== smarcc1a – SWI/SNF complex subunit SMARCC1 isoform X1, Danio rerio ==

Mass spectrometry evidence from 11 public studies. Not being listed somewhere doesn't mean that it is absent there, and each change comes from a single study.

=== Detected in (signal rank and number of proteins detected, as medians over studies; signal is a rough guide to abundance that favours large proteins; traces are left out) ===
  embryo	no. 940 of 3800 (3 studies, 810 to 1200)
  larva	no. 920 of 3700 (2 studies, 600 to 1200)
  endothelial cells	no. 780 of 2000 (1 study)
  PAC2 cells	no. 1600 of 6400 (1 study)
  sperm	no. 1800 of 4700 (1 study)
  larval trunk	no. 2100 of 5700 (1 study)
  atrium	no. 2400 of 5300 (1 study)
  ventricle	no. 2300 of 5000 (1 study)
  liver	no. 2700 of 5200 (1 study)

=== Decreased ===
  zebrafish PAC2 embryonic cell line cultured cells; day 28 (late stationary phase) vs day 4 (early exponential phase): 1.8x (n=3)